== BAG5 BCL2 associated athanogene 5 in Chlorocebus sabaeus [A0A0D9RCE5] ==

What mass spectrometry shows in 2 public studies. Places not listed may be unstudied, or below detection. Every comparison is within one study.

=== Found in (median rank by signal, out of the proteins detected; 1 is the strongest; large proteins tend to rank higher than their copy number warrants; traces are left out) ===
* Vero E6 cells (Chlorocebus sabaeus with Severe acute respiratory syndrome coronavirus 2)  no. 3000 of 6100 (1 study)
* Vero E6 cells  no. 3000 of 6100 (1 study)
* COS-7 cells  no. 4800 of 7900 (1 study)